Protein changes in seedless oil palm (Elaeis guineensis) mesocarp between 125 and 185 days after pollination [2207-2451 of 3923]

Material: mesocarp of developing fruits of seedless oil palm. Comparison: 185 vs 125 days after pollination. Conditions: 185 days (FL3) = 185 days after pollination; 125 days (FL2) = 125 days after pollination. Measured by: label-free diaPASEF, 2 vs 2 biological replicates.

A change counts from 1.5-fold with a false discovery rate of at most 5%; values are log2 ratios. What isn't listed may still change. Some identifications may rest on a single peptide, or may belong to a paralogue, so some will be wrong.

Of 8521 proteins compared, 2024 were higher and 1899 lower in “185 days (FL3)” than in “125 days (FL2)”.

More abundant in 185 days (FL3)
  ncbi_105051919 XP_010930864.1 uncharacterized protein LOC105051919 | +1.2, 2/2 agree
  ncbi_105034717 XP_010908274.1 adenylosuccinate synthetase, chloroplastic | +1.2, 2/2 agree
  ncbi_105041633 XP_010916902.1 acyl-coenzyme A oxidase 2, peroxisomal | +1.2, 2/2 agree
  ncbi_105052693 XP_010931905.1 external alternative NAD(P)H-ubiquinone oxidoreductase B3, mitochondrial isoform X1 | +1.2, 2/2 agree
  ncbi_105047890 XP_010925313.1 syntaxin-32 | +1.2, 2/2 agree
  ncbi_105048939 XP_010926746.1 oleoyl-acyl carrier protein thioesterase, chloroplastic | +1.2, 2/2 agree
  ncbi_105036846 XP_010910878.1 patellin-3 isoform X1 | +1.2, 2/2 agree
  ncbi_105057933 XP_010938957.1 calcium-transporting ATPase 10, plasma membrane-type | +1.2, 2/2 agree
  ncbi_105054975 XP_029123393.1 uncharacterized protein LOC105054975 isoform X1 | +1.1, 2/2 agree
  ncbi_105034465 XP_010907949.1 uncharacterized protein LOC105034465 isoform X1 | +1.1, 2/2 agree
  ncbi_105050998 XP_010929545.1 desiccation-related protein PCC13-62 | +1.1, 2/2 agree
  ncbi_105037879 XP_010911803.1 zinc protease PQQL-like isoform X1 | +1.1, 2/2 agree
  ncbi_105056641 XP_010937208.1 spliceosome-associated protein 130 A | +1.1, 2/2 agree
  ncbi_105061169 XP_010943439.1 uncharacterized protein LOC105061169 isoform X1 | +1.1, 2/2 agree
  ncbi_105046522 XP_010923429.2 sulfite reductase [ferredoxin], chloroplastic | +1.1, 2/2 agree
  ncbi_105049759 XP_010927804.2 chloride channel protein CLC-c | +1.1, 2/2 agree
  ncbi_105032763 XP_019701988.1 uncharacterized protein LOC105032763 isoform X1 | +1.1, 2/2 agree
  ncbi_105045748 XP_010922431.1 UDP-glucuronic acid decarboxylase 1 | +1.1, 2/2 agree
  ncbi_105044252 XP_010920378.1 aspartate aminotransferase, cytoplasmic | +1.1, 2/2 agree
  ncbi_105054246 XP_010934029.2 subtilisin-like protease SBT3.3 isoform X1 | +1.1, 2/2 agree
  ncbi_105043151 XP_010918885.2 60S ribosomal protein L18a | +1.1, 2/2 agree
  ncbi_105036458 XP_010910529.1 purple acid phosphatase isoform X1 | +1.1, 2/2 agree
  ncbi_105058085 XP_010939176.1 phosphoserine phosphatase, chloroplastic isoform X1 | +1.1, 2/2 agree
  ncbi_105048728 XP_019707419.1 oxysterol-binding protein-related protein 1C isoform X1 | +1.1, 2/2 agree
  ncbi_105056191 XP_010936606.1 putative MO25-like protein At5g47540 | +1.1, 2/2 agree
  ncbi_105059490 XP_029116167.1 transmembrane protein 120 homolog isoform X1 | +1.1, 2/2 agree
  ncbi_105050320 XP_010928588.1 AP-1 complex subunit gamma-2 isoform X1 | +1.1, 2/2 agree
  ncbi_105056530 XP_010937053.1 sulfite reductase [ferredoxin], chloroplastic | +1.1, 2/2 agree
  ncbi_105049883 XP_010927965.1 ER membrane protein complex subunit 4 | +1.1, 2/2 agree
  ncbi_105039482 XP_010913947.1 LOW QUALITY PROTEIN: outer envelope protein 80, chloroplastic-like | +1.1, 2/2 agree
  ncbi_105042556 XP_010918131.1 mannose-P-dolichol utilization defect 1 protein homolog 2 | +1.1, 2/2 agree
  ncbi_105060754 XP_010942889.1 C2 and GRAM domain-containing protein At1g03370 | +1.1, 2/2 agree
  ncbi_105040248 XP_029118939.1 aromatic aminotransferase ISS1 isoform X1 | +1.1, 2/2 agree
  ncbi_105048090 XP_029121305.1 citrate synthase, glyoxysomal isoform X1 | +1.1, 2/2 agree
  ncbi_105049539 XP_010927512.1 probable cadmium/zinc-transporting ATPase HMA1, chloroplastic isoform X1 | +1.1, 2/2 agree
  ncbi_105055015 XP_010935003.1 AP-2 complex subunit mu isoform X1 | +1.1, 2/2 agree
  ncbi_105034005 XP_010907327.1 ARF guanine-nucleotide exchange factor GNOM | +1.1, 2/2 agree
  ncbi_105041420 XP_010916695.1 bet1-like protein At4g14600 | +1.1, 2/2 agree
  ncbi_105033971 XP_010907308.1 putative hydrolase C777.06c isoform X1 | +1.1, 2/2 agree
  ncbi_105054127 XP_010933870.2 RHOMBOID-like protein 3 | +1.1, 2/2 agree
  ncbi_105059758 XP_010941487.1 ATP-citrate synthase alpha chain protein 3 | +1.1, 2/2 agree
  ncbi_105057164 XP_010937957.1 PRA1 family protein B3 | +1.1, 2/2 agree
  ncbi_105052127 XP_010931139.1 uncharacterized protein At5g03900, chloroplastic | +1.1, 2/2 agree
  ncbi_105052988 XP_010932280.1 ALBINO3-like protein 1, chloroplastic | +1.1, 2/2 agree
  ncbi_105060331 XP_010942296.1 imidazole glycerol phosphate synthase hisHF, chloroplastic | +1.1, 2/2 agree
  ncbi_105040080 XP_010914758.1 AP-4 complex subunit sigma isoform X1 | +1.1, 2/2 agree
  ncbi_105044723 XP_010921048.1 uncharacterized protein LOC105044723 isoform X1 | +1.1, 2/2 agree
  ncbi_105046720 XP_010923699.1 endoplasmic reticulum-Golgi intermediate compartment protein 3 isoform X1 | +1.1, 2/2 agree
  ncbi_105044706 XP_010920994.1 uncharacterized protein LOC105044706 | +1.1, 2/2 agree
  ncbi_105034407 XP_010907858.2 uncharacterized protein LOC105034407 isoform X1 | +1.1, 2/2 agree
  ncbi_105037873 XP_010911792.1 probable pectinesterase/pectinesterase inhibitor 51 | +1.1, 2/2 agree
  ncbi_105047427 XP_010924643.1 vesicle-fusing ATPase | +1.1, 2/2 agree
  ncbi_105036939 XP_010910956.1 serine racemase, partial | +1.1, 2/2 agree
  ncbi_105055548 XP_010935681.1 probable voltage-gated potassium channel subunit beta | +1.1, 2/2 agree
  ncbi_105040362 XP_010915151.1 uncharacterized protein LOC105040362 | +1.1, 2/2 agree
  ncbi_105035081 XP_010909149.1 butyrate--CoA ligase AAE11, peroxisomal | +1.1, 2/2 agree
  ncbi_105044145 XP_010920252.1 hexokinase-2, chloroplastic | +1.1, 2/2 agree
  ncbi_105055020 XP_010935011.1 callose synthase 10 | +1.1, 2/2 agree
  ncbi_105044874 XP_010921231.1 reticulon-like protein B1 isoform X1 | +1.1, 2/2 agree
  ncbi_105059342 XP_010940907.1 hydroxymethylglutaryl-CoA synthase isoform X1 | +1.1, 2/2 agree
  ncbi_105032683 XP_010905492.1 MAG2-interacting protein 2 isoform X1 | +1.1, 2/2 agree
  ncbi_105055754 XP_010936021.1 cytochrome c1-2, heme protein, mitochondrial | +1.1, 2/2 agree
  ncbi_105036494 XP_010910559.1 long chain acyl-CoA synthetase 4 | +1.1, 2/2 agree
  ncbi_105041118 XP_010916236.1 translocase of chloroplast 34, chloroplastic | +1.1, 2/2 agree
  ncbi_105038501 XP_010912626.1 probable inactive ATP-dependent zinc metalloprotease FTSHI 4, chloroplastic | +1.1, 2/2 agree
  ncbi_105043330 XP_010919138.1 heavy metal-associated isoprenylated plant protein 39 | +1.1, 2/2 agree
  ncbi_105042108 XP_010917510.1 dihydropyrimidine dehydrogenase (NADP(+)), chloroplastic | +1.1, 2/2 agree
  ncbi_105053234 XP_010932629.1 aspartic proteinase NANA, chloroplast-like | +1.1, 2/2 agree
  ncbi_105044212 XP_010920336.1 desumoylating isopeptidase 1 | +1.1, 2/2 agree
  ncbi_105036593 XP_010910645.1 probable uridine nucleosidase 2 | +1.1, 2/2 agree
  ncbi_105060336 XP_010942302.1 acetyl-coenzyme A synthetase, chloroplastic/glyoxysomal | +1.1, 2/2 agree
  ncbi_105056135 XP_019709958.1 protein UXT homolog isoform X1 | +1.1, 2/2 agree
  ncbi_105059772 XP_010941504.1 ADP-ribosylation factor | +1.1, 2/2 agree
  ncbi_105060567 XP_010942642.1 ras-related protein Rab5A isoform X1 | +1.1, 2/2 agree
  ncbi_105036687 XP_010910738.1 cystathionine beta-lyase, chloroplastic | +1.1, 2/2 agree
  ncbi_105050332 XP_010928606.1 caffeoyl-CoA O-methyltransferase | +1.1, 2/2 agree
  ncbi_105045626 XP_010922280.1 dnaJ homolog subfamily B member 8 isoform X1 | +1.1, 2/2 agree
  ncbi_105046475 XP_010923370.1 threonine dehydratase 1 biosynthetic, chloroplastic-like | +1.1, 2/2 agree
  ncbi_105052847 XP_010932106.1 psbP domain-containing protein 3, chloroplastic isoform X1 | +1.1, 2/2 agree
  ncbi_105038581 XP_010912732.1 probable phosphoribosylformylglycinamidine synthase, chloroplastic/mitochondrial | +1.1, 2/2 agree
  ncbi_105046668 XP_010923627.1 60S ribosomal protein L13a-2 | +1.1, 2/2 agree
  ncbi_105051934 XP_010930884.1 long chain acyl-CoA synthetase 9, chloroplastic | +1.1, 2/2 agree
  ncbi_105044068 XP_010920169.1 uncharacterized protein LOC105044068 | +1.1, 2/2 agree
  ncbi_105046343 XP_010923201.1 ras-related protein Rab2BV isoform X1 | +1.1, 2/2 agree
  ncbi_105057516 XP_019710413.1 LOW QUALITY PROTEIN: potassium transporter 7-like | +1.1, 2/2 agree
  ncbi_105042742 XP_010918347.1 probable inactive ATP-dependent zinc metalloprotease FTSHI 1, chloroplastic isoform X1 | +1.1, 2/2 agree
  ncbi_105039708 XP_019704086.1 haloacid dehalogenase-like hydrolase domain-containing protein 3 isoform X1 | +1.1, 2/2 agree
  ncbi_105037762 XP_010911692.1 acetolactate synthase small subunit 1, chloroplastic, partial | +1.1, 2/2 agree
  ncbi_105049322 XP_010927246.1 centromere-associated protein E | +1.1, 2/2 agree
  ncbi_105061064 XP_010943307.1 uncharacterized protein LOC105061064 | +1.1, 2/2 agree
  ncbi_105052675 XP_010931880.1 probable NAD(P)H dehydrogenase (quinone) FQR1-like 1 | +1.1, 2/2 agree
  ncbi_105034809 XP_029117559.1 uncharacterized protein LOC105034809 isoform X1 | +1.1, 2/2 agree
  ncbi_105041603 XP_029119334.1 uncharacterized protein LOC105041603 isoform X1 | +1.1, 2/2 agree
  ncbi_105061205 XP_010943482.1 endoplasmic reticulum metallopeptidase 1 isoform X1 | +1.1, 2/2 agree
  ncbi_105053662 XP_010933218.1 WD repeat-containing protein 70 | +1.1, 2/2 agree
  ncbi_105041772 XP_010917099.1 pectinesterase 31 | +1.1, 2/2 agree
  ncbi_105058121 XP_010939220.2 cytosolic sulfotransferase 8 | +1.1, 2/2 agree
  ncbi_105059481 XP_029116161.1 uncharacterized protein LOC105059481 isoform X1 | +1.1, 2/2 agree
  ncbi_105035179 XP_010908963.1 cytokinin riboside 5'-monophosphate phosphoribohydrolase LOG8 | +1.1, 2/2 agree
  ncbi_105058153 XP_010939287.1 UDP-glucose 6-dehydrogenase 5 | +1.1, 2/2 agree
  ncbi_105054748 XP_029123661.1 importin-5 isoform X1 | +1.1, 2/2 agree
  ncbi_105045358 XP_010921910.1 hexokinase-3 isoform X1 | +1.1, 2/2 agree
  ncbi_105038136 XP_010912146.1 uncharacterized protein LOC105038136 isoform X1 | +1.1, 2/2 agree
  ncbi_105053070 XP_010932392.1 transmembrane protein 87B | +1.1, 2/2 agree
  ncbi_105043303 XP_019705735.1 mechanosensitive ion channel protein 1, mitochondrial | +1.1, 2/2 agree
  ncbi_105032998 XP_010905910.1 uncharacterized protein LOC105032998 isoform X1 | +1.1, 2/2 agree
  ncbi_105045533 XP_019705874.1 succinate dehydrogenase subunit 4, mitochondrial | +1.1, 2/2 agree
  ncbi_105042413 XP_010917912.1 sucrose-phosphatase 2 isoform X1 | +1.1, 2/2 agree
  ncbi_105058568 XP_010939833.2 uncharacterized protein LOC105058568 | +1.1, 2/2 agree
  ncbi_105033568 XP_010906729.1 probable inactive ATP-dependent zinc metalloprotease FTSHI 2, chloroplastic | +1.1, 2/2 agree
  ncbi_105038022 XP_010911995.2 LOW QUALITY PROTEIN: glycerol-3-phosphate acyltransferase 9 | +1.1, 2/2 agree
  ncbi_105038237 XP_010912273.1 uncharacterized protein LOC105038237 | +1.1, 2/2 agree
  ncbi_105036823 XP_010910856.1 epoxide hydrolase 1, partial | +1.1, 2/2 agree
  ncbi_105040601 XP_010915496.1 mitochondrial dicarboxylate/tricarboxylate transporter DTC | +1.1, 2/2 agree
  ncbi_105035680 XP_029117854.1 octanoyltransferase LIP2, mitochondrial isoform X1 | +1.1, 2/2 agree
  ncbi_105042697 XP_010918294.1 pyrophosphate-energized membrane proton pump 3 isoform X1 | +1.1, 2/2 agree
  ncbi_105049345 XP_029121602.1 coatomer subunit beta-1 | +1.1, 2/2 agree
  ncbi_105041888 XP_010917251.1 metal tolerance protein 4 | +1.1, 2/2 agree
  ncbi_105048491 XP_010926109.1 protein VAC14 homolog isoform X1 | +1.1, 2/2 agree
  ncbi_105033214 XP_010906216.1 protein transport protein Sec61 subunit alpha | +1.1, 2/2 agree
  ncbi_105057511 XP_010938446.1 uncharacterized protein LOC105057511 | +1.1, 2/2 agree
  ncbi_105040648 XP_010915578.1 sodium/calcium exchanger NCL1 | +1.1, 2/2 agree

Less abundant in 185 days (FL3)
  ncbi_105048741 XP_010926477.1 tubulin beta-5 chain | -1.1, 2/2 agree
  ncbi_105059194 XP_010940739.1 golgin subfamily A member 6-like protein 1 | -1.1, 2/2 agree
  ncbi_105046777 XP_010923797.1 protease Do-like 5, chloroplastic isoform X1 | -1.1, 2/2 agree
  ncbi_105043637 XP_010919564.1 peroxisome biogenesis protein 19-2 | -1.1, 2/2 agree
  ncbi_105049098 XP_010926957.1 40S ribosomal protein S12 | -1.1, 2/2 agree
  ncbi_105045280 XP_010921812.1 40S ribosomal protein S21 | -1.1, 2/2 agree
  ncbi_105051476 XP_010930249.1 putative RNA-binding protein Luc7-like 2 isoform X1 | -1.1, 2/2 agree
  ncbi_105049654 XP_010927685.1 frataxin, mitochondrial isoform X1 | -1.1, 2/2 agree
  ncbi_105052690 XP_010931899.1 protein RRC1 isoform X1 | -1.1, 2/2 agree
  ncbi_105057955 XP_010938991.1 uncharacterized protein LOC105057955 | -1.1, 2/2 agree
  ncbi_105037261 XP_010911251.1 uncharacterized protein LOC105037261 | -1.1, 2/2 agree
  ncbi_105049562 XP_010927557.1 thiol protease SEN102 | -1.1, 2/2 agree
  ncbi_105047695 XP_010925042.1 pre-mRNA cleavage factor Im 25 kDa subunit 1 | -1.1, 2/2 agree
  ncbi_105048192 XP_010925717.1 scopoletin glucosyltransferase-like | -1.1, 2/2 agree
  ncbi_105055901 XP_010936221.2 cytochrome c oxidase subunit 6a, mitochondrial | -1.1, 2/2 agree
  ncbi_105060291 XP_010942241.1 transcription initiation factor IIA subunit 2 | -1.1, 2/2 agree
  ncbi_105034682 XP_010908222.1 peroxidase 3 | -1.1, 2/2 agree
  ncbi_105043717 XP_010919682.1 uncharacterized protein At3g06530 | -1.0, 2/2 agree
  ncbi_105053786 XP_029123169.1 protein BCCIP homolog isoform X1 | -1.0, 2/2 agree
  ncbi_105052512 XP_010931645.1 uncharacterized protein LOC105052512 | -1.0, 2/2 agree
  ncbi_105059289 XP_010940835.1 60S acidic ribosomal protein P1 isoform X1 | -1.0, 2/2 agree
  ncbi_105038995 XP_010913254.1 uncharacterized protein LOC105038995 | -1.0, 2/2 agree
  ncbi_105036957 XP_010910976.1 tetraketide alpha-pyrone reductase 1-like | -1.0, 2/2 agree
  ncbi_105047896 XP_010925322.1 nuclear pore complex protein NUP50B | -1.0, 2/2 agree
  ncbi_105038866 XP_010913086.1 ras GTPase-activating protein-binding protein 1 | -1.0, 2/2 agree
  ncbi_105047622 XP_010924923.1 NADP-specific glutamate dehydrogenase isoform X1 | -1.0, 2/2 agree
  ncbi_105057167 XP_010937960.1 sorting nexin 2B | -1.0, 2/2 agree
  ncbi_105053858 XP_010933474.1 protein TORNADO 2 | -1.0, 2/2 agree
  ncbi_105049811 XP_010927876.2 squamous cell carcinoma antigen recognized by T-cells 3 | -1.0, 2/2 agree
  ncbi_105047501 XP_010924741.1 uncharacterized protein LOC105047501 | -1.0, 2/2 agree
  ncbi_105035607 XP_010909511.1 40S ribosomal protein S20-1 | -1.0, 2/2 agree
  ncbi_105032045 XP_010904686.2 dihydropyrimidinase isoform X1 | -1.0, 2/2 agree
  ncbi_105051440 XP_010930195.1 nicotinamidase 1 | -1.0, 2/2 agree
  ncbi_105045668 XP_010922334.1 mitochondrial import inner membrane translocase subunit Tim9 | -1.0, 2/2 agree
  ncbi_105049653 XP_010927680.1 ankyrin repeat and SAM domain-containing protein 6 isoform X1 | -1.0, 2/2 agree
  ncbi_105034086 XP_010907411.1 ERBB-3 BINDING PROTEIN 1 | -1.0, 2/2 agree
  ncbi_105052573 XP_019708593.1 CTP synthase isoform X1 | -1.0, 2/2 agree
  ncbi_105061410 XP_010943747.1 mitochondrial import inner membrane translocase subunit TIM8 | -1.0, 2/2 agree
  ncbi_105037621 XP_010911566.2 28 kDa ribonucleoprotein, chloroplastic, partial | -1.0, 2/2 agree
  ncbi_105049066 XP_010926904.1 uncharacterized protein LOC105049066 | -1.0, 2/2 agree
  ncbi_105047095 XP_010924201.1 protein decapping 5 isoform X1 | -1.0, 2/2 agree
  ncbi_105060362 XP_010942333.1 40S ribosomal protein S27-2 | -1.0, 2/2 agree
  ncbi_105045234 XP_019705985.1 uncharacterized protein LOC105045234, partial | -1.0, 2/2 agree
  ncbi_105050304 XP_010928567.1 uncharacterized protein LOC105050304 | -1.0, 2/2 agree
  ncbi_105050668 XP_010929081.1 H/ACA ribonucleoprotein complex subunit 2-like protein | -1.0, 2/2 agree
  ncbi_105032708 XP_010905531.1 peptidyl-prolyl cis-trans isomerase CYP37, chloroplastic isoform X1 | -1.0, 2/2 agree
  ncbi_105059339 XP_019701972.1 nucleosome assembly protein 1 | -1.0, 2/2 agree
  ncbi_105058161 XP_010939297.1 glycine-rich RNA-binding protein GRP2A | -1.0, 2/2 agree
  ncbi_105053212 XP_029122884.1 14-3-3-like protein isoform X1 | -1.0, 2/2 agree
  ncbi_105039995 XP_019703921.2 psbP domain-containing protein 1, chloroplastic isoform X1 | -1.0, 2/2 agree
  ncbi_105043249 XP_010919025.1 mitochondrial import inner membrane translocase subunit Tim13 | -1.0, 2/2 agree
  ncbi_114913984 XP_029119308.1 uncharacterized protein LOC114913984 | -1.0, 2/2 agree
  ncbi_105060522 XP_010942577.1 heterogeneous nuclear ribonucleoprotein 1 | -1.0, 2/2 agree
  ncbi_105036144 XP_010910192.1 protein FRIGIDA | -1.0, 2/2 agree
  ncbi_105040890 XP_019704842.1 LOW QUALITY PROTEIN: protein TSS | -1.0, 2/2 agree
  ncbi_105043663 XP_010919597.1 uncharacterized protein LOC105043663 isoform X1 | -1.0, 2/2 agree
  ncbi_105060645 XP_010942737.1 NADH dehydrogenase [ubiquinone] iron-sulfur protein 6, mitochondrial | -1.0, 2/2 agree
  ncbi_105033641 XP_010906823.2 protein LIGHT-DEPENDENT SHORT HYPOCOTYLS 6 | -1.0, 2/2 agree
  ncbi_105035928 XP_019703209.1 calreticulin-3 | -1.0, 2/2 agree
  ncbi_105061360 XP_010943679.1 mitochondrial import receptor subunit TOM40-1 | -1.0, 2/2 agree
  ncbi_105057652 XP_010938625.1 calmodulin-like protein 3 | -1.0, 2/2 agree
  ncbi_105040656 XP_010915593.1 magnesium-chelatase subunit ChlI, chloroplastic | -1.0, 2/2 agree
  ncbi_105040156 XP_010914861.1 SPX domain-containing protein 1 | -1.0, 2/2 agree
  ncbi_105039086 XP_010913389.1 zinc finger CCCH domain-containing protein 8 isoform X1 | -1.0, 2/2 agree
  ncbi_105050103 XP_010928275.1 protein OS-9 homolog | -1.0, 2/2 agree
  ncbi_105056334 XP_010936798.1 protein decapping 5 | -1.0, 2/2 agree
  ncbi_105039853 XP_010914459.1 60S ribosomal protein L22-2 | -1.0, 2/2 agree
  ncbi_105057622 XP_029124082.1 mitochondrial fission 1 protein A isoform X1 | -1.0, 2/2 agree
  ncbi_105036533 XP_010910605.1 39S ribosomal protein L47, mitochondrial | -1.0, 2/2 agree
  ncbi_105055783 XP_010936074.1 glutamyl-tRNA(Gln) amidotransferase subunit B, chloroplastic/mitochondrial isoform X1 | -1.0, 2/2 agree
  ncbi_105052302 XP_010931371.1 tRNA-aminoacylation cofactor arc1 isoform X1 | -1.0, 2/2 agree
  ncbi_105042966 XP_010918651.1 protein TRI1 | -1.0, 2/2 agree
  ncbi_105035473 XP_010909344.1 uncharacterized protein LOC105035473 | -1.0, 2/2 agree
  ncbi_105032475 XP_029116865.1 LOW QUALITY PROTEIN: coiled-coil domain-containing protein 124-like | -1.0, 2/2 agree
  ncbi_105045714 XP_010922384.1 protein MIZU-KUSSEI 1-like | -1.0, 2/2 agree
  ncbi_105049952 XP_010928065.1 heterogeneous nuclear ribonucleoprotein 1 | -1.0, 2/2 agree
  ncbi_105053792 XP_019709289.1 protein TOPLESS-RELATED PROTEIN 2 isoform X1 | -1.0, 2/2 agree
  ncbi_105043117 XP_010918837.1 urease accessory protein G | -1.0, 2/2 agree
  ncbi_105058494 XP_010939747.1 peptidyl-prolyl cis-trans isomerase FKBP12 isoform X2 | -1.0, 2/2 agree
  ncbi_105036869 XP_010910894.1 glutathione S-transferase F11 | -1.0, 2/2 agree
  ncbi_105035840 XP_010909852.1 putative polyol transporter 1 | -1.0, 2/2 agree
  ncbi_105050458 XP_010928785.1 uncharacterized protein LOC105050458 | -1.0, 2/2 agree
  ncbi_105061521 XP_010943899.1 nucleolin isoform X1 | -1.0, 2/2 agree
  ncbi_105057690 XP_010938678.1 nascent polypeptide-associated complex subunit alpha-like protein 1 | -1.0, 2/2 agree
  ncbi_105037230 XP_010911225.1 farnesylcysteine lyase | -1.0, 2/2 agree
  ncbi_105044798 XP_010921115.1 uroporphyrinogen decarboxylase | -1.0, 2/2 agree
  ncbi_105046323 XP_010923184.1 7-deoxyloganetic acid glucosyltransferase | -1.0, 2/2 agree
  ncbi_105053210 XP_010932598.1 protein FLX-like 3 | -1.0, 2/2 agree
  ncbi_105037932 XP_010911868.1 AUGMIN subunit 7 isoform X1 | -1.0, 2/2 agree
  ncbi_105047661 XP_010924995.1 WD-40 repeat-containing protein MSI4 | -1.0, 2/2 agree
  ncbi_105046410 XP_029120788.1 uncharacterized protein C6C3.02c isoform X1 | -1.0, 2/2 agree
  ncbi_105039555 XP_010914046.2 protein TIC 55, chloroplastic | -1.0, 2/2 agree
  ncbi_105044571 XP_010920808.1 ERBB-3 BINDING PROTEIN 1 isoform X1 | -1.0, 2/2 agree
  ncbi_105055550 XP_029123554.1 3-ketoacyl-CoA thiolase 2, peroxisomal isoform X1 | -1.0, 2/2 agree
  ncbi_105052304 XP_010931377.1 vacuolar-sorting receptor 1 | -1.0, 2/2 agree
  ncbi_105056934 XP_010937618.1 triosephosphate isomerase, cytosolic | -1.0, 2/2 agree
  ncbi_105033233 XP_010906242.1 WD40 repeat-containing protein HOS15 | -1.0, 2/2 agree
  ncbi_105060556 XP_010942624.1 29 kDa ribonucleoprotein B, chloroplastic | -1.0, 2/2 agree
  ncbi_105047663 XP_010924997.1 glyoxylate/succinic semialdehyde reductase 2, chloroplastic isoform X1 | -1.0, 2/2 agree
  ncbi_105043308 XP_010919111.1 28 kDa heat- and acid-stable phosphoprotein isoform X1 | -1.0, 2/2 agree
  ncbi_105050761 XP_010929205.1 uncharacterized protein LOC105050761 | -1.0, 2/2 agree
  ncbi_105058655 XP_010939955.1 uncharacterized protein LOC105058655 | -1.0, 2/2 agree
  ncbi_105035536 XP_010909421.1 hsp70 nucleotide exchange factor FES1 isoform X1 | -1.0, 2/2 agree
  ncbi_105036067 XP_010910113.1 heat shock 70 kDa protein 8 | -1.0, 2/2 agree
  ncbi_105054291 XP_010934085.1 general transcription factor IIF subunit 2 | -1.0, 2/2 agree
  ncbi_105058417 XP_010939646.1 serine/arginine-rich splicing factor SC35 | -1.0, 2/2 agree
  ncbi_105044054 XP_010920139.1 subtilisin-like protease SBT1.6 | -1.0, 2/2 agree
  ncbi_105057648 XP_010938617.1 protein OSB2, chloroplastic | -1.0, 2/2 agree
  ncbi_105043794 XP_010919805.1 la-related protein 6A | -1.0, 2/2 agree
  ncbi_105052841 XP_010932095.1 AT-hook motif nuclear-localized protein 10 | -1.0, 2/2 agree
  ncbi_105052913 XP_010932203.1 probable 2-oxoglutarate-dependent dioxygenase At3g50210 | -1.0, 2/2 agree
  ncbi_105043234 XP_010919005.1 uncharacterized protein LOC105043234 | -1.0, 2/2 agree
  ncbi_105050696 XP_010929114.1 proteasome subunit beta type-3 | -1.0, 2/2 agree
  ncbi_105038414 XP_010912526.1 patellin-3 | -1.0, 2/2 agree
  ncbi_105057499 XP_010938431.1 glutathione S-transferase 3 | -1.0, 2/2 agree
  ncbi_105033101 XP_010906055.1 glucan endo-1,3-beta-glucosidase 11 | -1.0, 2/2 agree
  ncbi_105035647 XP_010909571.1 probable peroxygenase 5 | -1.0, 2/2 agree
  ncbi_105042906 XP_010918574.1 uncharacterized protein LOC105042906 | -1.0, 2/2 agree
  ncbi_105050744 XP_010929177.1 calcineurin subunit B isoform X1 | -1.0, 2/2 agree
  ncbi_105055192 XP_010935242.1 chitin elicitor-binding protein | -1.0, 2/2 agree
  ncbi_105051320 XP_010910627.2 CBBY-like protein | -1.0, 2/2 agree
  ncbi_105055637 XP_010935837.1 protein DMR6-LIKE OXYGENASE 2-like | -1.0, 2/2 agree
  ncbi_105057654 XP_010938627.1 probable calcium-binding protein CML10 | -1.0, 2/2 agree